## Amine oxidase (At4g12290), Arabidopsis thaliana

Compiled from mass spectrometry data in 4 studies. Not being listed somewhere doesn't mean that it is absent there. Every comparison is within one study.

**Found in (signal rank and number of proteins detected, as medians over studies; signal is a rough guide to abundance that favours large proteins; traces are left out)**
seed	rank 170 of 1400 (1 study)

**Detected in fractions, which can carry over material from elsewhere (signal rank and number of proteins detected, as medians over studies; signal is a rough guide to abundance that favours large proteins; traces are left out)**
leaf apoplast, apoplastic fluid (Arabidopsis thaliana with Albugo laibachii)	rank 360 of 2000 (1 study)
leaf apoplast, apoplastic fluid (Arabidopsis thaliana with Albugo candida)	rank 510 of 2000 (1 study)
leaf apoplast, apoplastic fluid	rank 490 of 1800 (1 study)

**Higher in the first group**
iron deficiency vs control — rosette leaves of hydroponically grown Arabidopsis thaliana Col-0 plants — 2.2x (n=4)
simultaneous copper and iron deficiency vs control — rosette leaves of hydroponically grown Arabidopsis thaliana Col-0 plants — 2.2x (n=4)
var1-1 mutant vs wild type, under cold stress at 12 °C — whole Arabidopsis thaliana plants — quantified only in var1 cold (n=3)

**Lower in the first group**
48 h vs 26 h after imbibition — seeds of Arabidopsis thaliana Col-0 — 4.5x (n=3)
72 h vs 48 h after imbibition — seeds of Arabidopsis thaliana Col-0 — 5.3x (n=3)